## Zea mays AR3 (Aldose reductase) [E9JVD4]

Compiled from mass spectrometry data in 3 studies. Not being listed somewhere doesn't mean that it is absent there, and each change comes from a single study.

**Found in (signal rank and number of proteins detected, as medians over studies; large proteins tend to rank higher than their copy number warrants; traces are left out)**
  root — no. 1400 of 5200 (1 study)

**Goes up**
  mature zygotic embryos of maize Tuxpeño VS-535 vs immature zygotic embryos of maize Tuxpeño VS-535; mature embryo vs immature embryo: quantified only in Mature embryo (n=3)
  leaves of popcorn maize seedlings of the osmotic-tolerant inbred line 1824-2; PEG osmotic stress vs control in tolerant line: quantified only in Tolerant PEG (n=3)
  leaves of popcorn maize seedlings of the osmotic-sensitive inbred line 1877-3; PEG osmotic stress vs control in sensitive line: quantified only in Sensitive PEG (n=3)
  roots of greenhouse-grown maize plants inoculated with Andropogon virginicus soil rhizobiota; drought (40% field capacity) vs ambient moisture (80% field capacity), both with autoclaved inoculum: 5.1x (n=3)
  roots of popcorn maize seedlings of the osmotic-sensitive inbred line 1877-3; PEG osmotic stress vs control in sensitive line: quantified only in Sensitive PEG (n=3)

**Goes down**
  roots of greenhouse-grown maize plants inoculated with Andropogon virginicus soil rhizobiota; live vs autoclaved Andropogon inoculum, both under ambient moisture: 11x (n=3)